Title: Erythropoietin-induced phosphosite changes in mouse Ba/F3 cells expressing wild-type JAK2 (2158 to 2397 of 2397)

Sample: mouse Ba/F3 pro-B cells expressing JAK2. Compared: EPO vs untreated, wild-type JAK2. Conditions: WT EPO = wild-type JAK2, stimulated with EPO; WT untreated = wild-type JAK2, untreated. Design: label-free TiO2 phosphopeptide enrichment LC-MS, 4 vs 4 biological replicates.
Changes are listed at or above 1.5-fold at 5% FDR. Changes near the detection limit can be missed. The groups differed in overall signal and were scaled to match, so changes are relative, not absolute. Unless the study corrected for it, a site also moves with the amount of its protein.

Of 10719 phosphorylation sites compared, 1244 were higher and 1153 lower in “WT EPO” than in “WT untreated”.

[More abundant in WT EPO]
  Helz S1785 [Q6DFV5] — 1.8×, 4/4 agree
  Usp42 S74 [B2RQC2] — 1.8×, 4/4 agree
  Psrc1 S248 [Q9D0P7] — 1.8×, 4/4 agree
  Atp6v0a1 T370 and/or Y371 and/or T374 [Q9Z1G4] — 1.8×, 2/2 agree
  Pdcd11 S1468 [Q6NS46] — 1.8×, 4/4 agree
  Psmf1 S189 [Q8BHL8] — 1.8×, 3/3 agree
  Hnrnpa1 S286 [P49312] — 1.8×, 4/4 agree
  Rfc1 S155 [P35601] — 1.7×, 4/4 agree
  Phldb1 S565 [Q6PDH0] — 1.7×, 4/4 agree
  Wipf1 S330 [Q8K1I7] — 1.7×, 4/4 agree
  Tprn S297 and/or T300 [A2AI08] — 1.7×, 2/2 agree
  Zcchc17 S114 [Q9ESX4] — 1.7×, 4/4 agree
  Hipk2 Y361 [Q9QZR5] — 1.7×, 4/4 agree
  Stk11ip S388 [Q3TAA7] — 1.7×, 4/4 agree
  Atg2b T1570 [Q80XK6] — 1.7×, 3/3 agree
  Plekha7 S900 and/or S904 [Q3UIL6] — 1.7×, 4/4 agree
  Nap1l4 S125 [Q78ZA7] — 1.7×, 4/4 agree
  Ripk1 S313 [Q60855] — 1.7×, 4/4 agree
  Ggt7 S72 [Q99JP7] — 1.7×, 4/4 agree
  Arl13b S328 [Q640N2] — 1.7×, 4/4 agree
  Cntln S5 [A2AM05] — 1.7×, 4/4 agree
  Tpr T2135 [F6ZDS4] — 1.7×, 4/4 agree
  Ppp1r12c S411 [Q3UMT1] — 1.7×, 4/4 agree
  Rtf1 S702 [A2AQ19] — 1.7×, 4/4 agree
  Fxr2 S455 [Q9WVR4] — 1.7×, 3/3 agree
  Cenpu S182 [Q8C4M7] — 1.7×, 4/4 agree
  Kmt2a S516 [P55200] — 1.7×, 4/4 agree
  Tbc1d5 S578 [Q80XQ2] — 1.7×, 4/4 agree
  Mrtfb S209 [P59759] — 1.7×, 4/4 agree
  Spag9 S203 and/or T217 [Q58A65] — 1.7×, 4/4 agree
  Acss2 S263 [Q9QXG4] — 1.7×, 4/4 agree
  Dennd4a S1561 [E9Q8V6] — 1.7×, 4/4 agree
  Rpl22l1 S118 [Q9D7S7] — 1.7×, 4/4 agree
  Add3 S42 [Q9QYB5] — 1.7×, 4/4 agree
  Fam83h S522 [Q148V8] — 1.7×, 4/4 agree
  Larp4 S717 [Q8BWW4] — 1.7×, 4/4 agree
  Rpf1 S32 [Q7TND5] — 1.7×, 4/4 agree
  Ranbp2 S2113 [Q9ERU9] — 1.7×, 3/3 agree
  Nasp S617 [Q99MD9] — 1.7×, 4/4 agree
  Slc7a6 S32 [Q8BGK6] — 1.7×, 3/3 agree
  Ptbp1 S437 [P17225] — 1.7×, 4/4 agree
  Osbpl11 T27 [Q8CI95] — 1.7×, 4/4 agree
  Zc3h18 S483 [Q0P678] — 1.7×, 4/4 agree
  Bclaf1 S198 [Q8K019] — 1.7×, 4/4 agree
  Chtf18 S91 [Q8BIW9] — 1.7×, 3/3 agree
  Enah S144 [Q03173] — 1.7×, 3/3 agree
  Dock10 S877 [Q8BZN6] — 1.7×, 4/4 agree
  Rnf169 S679 [E9Q7F2] — 1.7×, 4/4 agree
  Nhp2 S19 [Q9CRB2] — 1.7×, 4/4 agree
  Dock2 S1683 [Q8C3J5] — 1.7×, 4/4 agree
  Efr3a S220 [Q8BG67] — 1.7×, 3/3 agree
  Ranbp3 S146 [Q9CT10] — 1.7×, 4/4 agree
  Zfp292 S2027 [Q9Z2U2] — 1.7×, 4/4 agree
  Usp42 S1234 [B2RQC2] — 1.7×, 4/4 agree
  Larp1 S824 [Q6ZQ58] — 1.7×, 4/4 agree
  Rfc1 S107 [P35601] — 1.7×, 4/4 agree
  Phf23 S150 [Q8BSN5] — 1.7×, 4/4 agree
  Rpusd1 S271 [Q8VCZ8] — 1.7×, 4/4 agree
  Cdc7 S499 [Q9Z0H0] — 1.7×, 3/3 agree
  Srrm2 T841 [Q8BTI8] — 1.7×, 4/4 agree
  Myo9b S1264 [Q9QY06] — 1.7×, 4/4 agree
  Cntln S9 [A2AM05] — 1.7×, 4/4 agree
  Hirip3 S152 and/or S153 [Q8BLH7] — 1.7×, 4/4 agree
  Med1 S1481 [Q925J9] — 1.7×, 4/4 agree
  Incenp S284 [Q9WU62] — 1.6×, 4/4 agree
  Raver1 S576 [Q9CW46] — 1.6×, 4/4 agree
  Sec16a S2043 [E9QAT4] — 1.6×, 4/4 agree
  Dennd4a S1225 [E9Q8V6] — 1.6×, 3/3 agree
  Srsf2 S208 [Q62093] — 1.6×, 4/4 agree
  Msh6 S227 [P54276] — 1.6×, 4/4 agree
  Wiz S1050 [O88286] — 1.6×, 4/4 agree
  Eme1 S7 [Q8BJW7] — 1.6×, 4/4 agree
  Srsf7 S262 [Q8BL97] — 1.6×, 4/4 agree
  Htatsf1 T729 [Q8BGC0] — 1.6×, 4/4 agree
  Rai1 S1332 [Q61818] — 1.6×, 4/4 agree
  Dock5 T1793 [B2RY04] — 1.6×, 4/4 agree
  Pcyt1a S331 [P49586] — 1.6×, 4/4 agree
  Q3TEI4 S579 Uncharacterized protein C15orf39 homolog — 1.6×, 4/4 agree
  Mfap1 S116 and/or S118 [Q9CQU1] — 1.6×, 4/4 agree
  Ric1 S1171 and/or S1174 [Q69ZJ7] — 1.6×, 4/4 agree
  Q80X32 S187 UPF0461 protein C5orf24 homolog — 1.6×, 3/3 agree
  Cracd S1036 [Q5PR69] — 1.6×, 3/3 agree
  Tpx2 S110 [A2APB8] — 1.6×, 4/4 agree
  Mrpl23 S118 [O35972] — 1.6×, 4/4 agree
  Synrg S998 [Q5SV85] — 1.6×, 4/4 agree
  Stat5a S128 [P42230] — 1.6×, 4/4 agree
  Prkca T497 [P20444] — 1.6×, 4/4 agree
  Rin3 S411 [P59729] — 1.6×, 4/4 agree
  Rfc1 T109 [P35601] — 1.6×, 4/4 agree
  Pnisr S311 [A2AJT4] — 1.6×, 4/4 agree
  Sp1 S2 [O89090] — 1.6×, 4/4 agree
  Phf23 S147 [Q8BSN5] — 1.6×, 4/4 agree
  Cdk6 S222 [Q64261] — 1.6×, 3/3 agree
  Ndrg3 S331 [Q9QYF9] — 1.6×, 4/4 agree
  Suds3 S236 [Q8BR65] — 1.6×, 4/4 agree
  Rrp8 S58 [Q9DB85] — 1.6×, 4/4 agree
  Dnajc6 S595 [Q80TZ3] — 1.6×, 4/4 agree
  Map1b S1251 [P14873] — 1.6×, 4/4 agree
  Ints10 S231 [Q8K2A7] — 1.6×, 4/4 agree
  Gfi1b S93 [O70237] — 1.6×, 4/4 agree
  Gfi1b S98 [O70237] — 1.6×, 4/4 agree
  Etv3 S139 [Q8R4Z4] — 1.6×, 4/4 agree
  Chtf18 S90 [Q8BIW9] — 1.6×, 4/4 agree
  Phf14 S828 [Q9D4H9] — 1.6×, 4/4 agree
  Ncl S563 [P09405] — 1.6×, 4/4 agree
  Scamp3 S78 [O35609] — 1.6×, 4/4 agree
  Synrg S1067 [Q5SV85] — 1.6×, 4/4 agree
  Fmnl1 S1021 [Q9JL26] — 1.6×, 4/4 agree
  H1-3 S37 [P43277] — 1.6×, 4/4 agree
  Map3k3 S237 [Q61084] — 1.6×, 4/4 agree
  Mia2 S1124 [Q91ZV0] — 1.6×, 4/4 agree
  Spns2 S69 [Q91VM4] — 1.6×, 4/4 agree
  Cux1 S1326 [H3BLS0] — 1.6×, 4/4 agree
  Crtc3 S391 and/or S396 [Q91X84] — 1.6×, 4/4 agree
  Bcas3 S570 [Q8CCN5] — 1.6×, 4/4 agree
  Srrm2 T823 [Q8BTI8] — 1.6×, 4/4 agree
  Hsp90ab1 S532 [P11499] — 1.6×, 4/4 agree
  Inpp5d T964 [Q9ES52] — 1.6×, 4/4 agree
  Nipbl S2652 [Q6KCD5] — 1.6×, 4/4 agree
  Tbc1d5 S546 [Q80XQ2] — 1.6×, 4/4 agree
  Sec22b S175 [O08547] — 1.6×, 4/4 agree
  Trim28 S784 [Q62318] — 1.6×, 4/4 agree
  Pds5a S1194 [Q6A026] — 1.6×, 4/4 agree
  Zc3hc1 S406 [Q80YV2] — 1.6×, 4/4 agree
  Phf20l1 S368 [Q8CCJ9] — 1.6×, 4/4 agree
  Tpx2 S645 [A2APB8] — 1.6×, 4/4 agree
  Prkce S329 [P16054] — 1.6×, 4/4 agree
  Cep170 T257 [Q6A065] — 1.6×, 4/4 agree
  Mcm7 S321 [Q61881] — 1.6×, 4/4 agree
  Tmem245 S327 [B1AZA5] — 1.6×, 4/4 agree
  Gucy1b2 S746 [Q8BXH3] — 1.6×, 4/4 agree
  Nelfe S115 [P19426] — 1.6×, 4/4 agree
  Dzip3 S1105 [Q7TPV2] — 1.6×, 4/4 agree
  Arid4a S713 [F8VPQ2] — 1.6×, 3/3 agree
  Eif4ebp1 S5 [Q60876] — 1.6×, 3/3 agree
  Nipbl S2485 [Q6KCD5] — 1.6×, 4/4 agree
  Tbcel S18 [Q8C5W3] — 1.6×, 4/4 agree
  Atrx S92 [Q61687] — 1.6×, 4/4 agree
  Hspa4 T540 [Q61316] — 1.6×, 4/4 agree
  Ahctf1 S1980 [Q8CJF7] — 1.5×, 3/3 agree
  Srfbp1 S276 [Q9CZ91] — 1.5×, 4/4 agree
  Srgap2 S994 [Q91Z67] — 1.5×, 3/3 agree
  Strip1 S335 [Q8C079] — 1.5×, 4/4 agree
  Smarca5 S115 [Q91ZW3] — 1.5×, 4/4 agree
  Gatad2b S335 [Q8VHR5] — 1.5×, 4/4 agree
  Ahctf1 S1928 [Q8CJF7] — 1.5×, 4/4 agree
  F11r T286 [O88792] — 1.5×, 4/4 agree
  Usp42 S1227 [B2RQC2] — 1.5×, 4/4 agree
  Setdb2 S119 [Q8C267] — 1.5×, 3/3 agree
  Leo1 S659 [Q5XJE5] — 1.5×, 4/4 agree
  Zranb2 S188 [Q9R020] — 1.5×, 4/4 agree
  Anln S180 [Q8K298] — 1.5×, 4/4 agree
  Ppp6r1 S745 [Q7TSI3] — 1.5×, 4/4 agree
  Chd3 S131 [B1AR17] — 1.5×, 4/4 agree
  Chd3 S125 [B1AR17] — 1.5×, 4/4 agree
  Akap1 S101 [O08715] — 1.5×, 3/3 agree
  Pex1 S1182 [Q5BL07] — 1.5×, 4/4 agree
  Rcor1 S254 [Q8CFE3] — 1.5×, 4/4 agree
  Lcp1 S257 [Q61233] — 1.5×, 4/4 agree
  Myo18a S2016 [Q9JMH9] — 1.5×, 4/4 agree
  Nup188 S1719 [Q6ZQH8] — 1.5×, 4/4 agree
  Kif13a S1650 [Q9EQW7] — 1.5×, 4/4 agree
  Arhgap25 S408 [Q8BYW1] — 1.5×, 3/3 agree
  Plcb2 S472 [A3KGF7] — 1.5×, 4/4 agree
  Utp18 S115 [Q5SSI6] — 1.5×, 4/4 agree
  Iws1 S366 [Q8C1D8] — 1.5×, 4/4 agree
  Mtdh S423 [Q80WJ7] — 1.5×, 4/4 agree

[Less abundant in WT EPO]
  Usp10 S359 [P52479] — 1.6×, 4/4 agree
  Tcf20 S612 [Q9EPQ8] — 1.6×, 4/4 agree
  Top1 S396 [Q04750] — 1.6×, 2/2 agree
  Myo9b S1327 [Q9QY06] — 1.6×, 4/4 agree
  Rab44 S436 [Q8CB87] — 1.6×, 4/4 agree
  Prag1 Y391 [Q571I4] — 1.6×, 3/3 agree
  Dnttip2 S140 [Q8R2M2] — 1.6×, 4/4 agree
  Atrx S717 [Q61687] — 1.6×, 4/4 agree
  Sae1 S189 [Q9R1T2] — 1.6×, 3/3 agree
  Rb1 S800 and/or S804 [P13405] — 1.6×, 4/4 agree
  Ttc7a S679 [Q8BGB2] — 1.6×, 4/4 agree
  Nolc1 T613 [E9Q5C9] — 1.6×, 4/4 agree
  Ttf2 S119 [Q5NC05] — 1.6×, 4/4 agree
  Mtmr3 S633 [Q8K296] — 1.6×, 3/3 agree
  H2ax S140 [P27661] — 1.6×, 4/4 agree
  Rad51ap1 S148 [Q8C551] — 1.6×, 4/4 agree
  Ticrr S1340 [Q8BQ33] — 1.6×, 3/3 agree
  Spn S371 [P15702] — 1.6×, 4/4 agree
  Taf1 S1820 and/or S1823 [Q80UV9] — 1.6×, 4/4 agree
  Pnisr S726 [A2AJT4] — 1.6×, 4/4 agree
  Pcf11 S490 [G3X9Z4] — 1.6×, 4/4 agree
  Scaf4 S154 [Q7TSH6] — 1.5×, 3/3 agree
  Cdk12 S300 [Q14AX6] — 1.5×, 4/4 agree
  Dnajc5 S10 [P60904] — 1.5×, 4/4 agree
  Prp4k S366 [Q61136] — 1.5×, 4/4 agree
  Mdc1 S176 [Q5PSV9] — 1.5×, 4/4 agree
  Eif3g S42 [Q9Z1D1] — 1.5×, 4/4 agree
  Taf1 S1176 [Q80UV9] — 1.5×, 4/4 agree
  Taf1 S1173 [Q80UV9] — 1.5×, 4/4 agree
  Cdk12 S1079 [Q14AX6] — 1.5×, 4/4 agree
  Ppp1r7 S27 [Q3UM45] — 1.5×, 4/4 agree
  Nktr T253 [P30415] — 1.5×, 4/4 agree
  Slu7 S215 [Q8BHJ9] — 1.5×, 4/4 agree
  Raver1 S14 [Q9CW46] — 1.5×, 4/4 agree
  Rnf20 S138 [Q5DTM8] — 1.5×, 4/4 agree
  Smarca5 S65 [Q91ZW3] — 1.5×, 4/4 agree
  Ripor2 S46 [Q80U16] — 1.5×, 4/4 agree
  Elac2 S200 [Q80Y81] — 1.5×, 4/4 agree
  Srsf10 S256 [Q9R0U0] — 1.5×, 4/4 agree
  Fam53c S234 [Q8BXQ8] — 1.5×, 4/4 agree
  Tmpo S67 [Q61033] — 1.5×, 4/4 agree
  Pcf11 S1518 [G3X9Z4] — 1.5×, 4/4 agree
  Cenpc S517 [P49452] — 1.5×, 4/4 agree
  Unc119 S37 [Q9Z2R6] — 1.5×, 4/4 agree
  Naa10 S205 [Q9QY36] — 1.5×, 4/4 agree
  Atxn2l S337 [Q7TQH0] — 1.5×, 4/4 agree
  Prp4k S368 [Q61136] — 1.5×, 4/4 agree
  Atrx S1224 [Q61687] — 1.5×, 4/4 agree
  Cabin1 S2111 [G3X8Q1] — 1.5×, 4/4 agree
  Gatad2b S130 [Q8VHR5] — 1.5×, 4/4 agree
  Carhsp1 S33 [Q9CR86] — 1.5×, 4/4 agree
  Chd3 S1653 [B1AR17] — 1.5×, 4/4 agree
  Cdk12 S302 [Q14AX6] — 1.5×, 4/4 agree
  Ap3d1 S784 [O54774] — 1.5×, 4/4 agree
  Brwd1 S1686 [Q921C3] — 1.5×, 4/4 agree
  Acin1 S391 [Q9JIX8] — 1.5×, 4/4 agree
  Sclt1 S469 and/or S481 and/or S482 [G5E861] — 1.5×, 4/4 agree
  Slc16a1 S213 [P53986] — 1.5×, 4/4 agree
  Mdm1 S683 and/or S687 [Q9D067] — 1.5×, 4/4 agree
  Ybx1 S172 [P62960] — 1.5×, 4/4 agree
  Srpk1 S309 [O70551] — 1.5×, 4/4 agree
  Srrm1 S450 [Q52KI8] — 1.5×, 4/4 agree
  Slc9a1 S790 [Q61165] — 1.5×, 4/4 agree
  Srrm2 T252 [Q8BTI8] — 1.5×, 4/4 agree
  Snx2 S94 [Q9CWK8] — 1.5×, 4/4 agree
  Micall2 S143 [Q3TN34] — 1.5×, 4/4 agree
  Ssbp4 S320 [Q3U4B1] — 1.5×, 4/4 agree
  Tjp2 S380 [Q9Z0U1] — 1.5×, 4/4 agree
  Ssbp3 S347 [Q9D032] — 1.5×, 4/4 agree
  Naa10 S209 [Q9QY36] — 1.5×, 4/4 agree
  Prp4k S21 [Q61136] — 1.5×, 4/4 agree
  Irf2bp2 S343 [E9Q1P8] — 1.5×, 4/4 agree
  Dgcr8 S373 [Q9EQM6] — 1.5×, 4/4 agree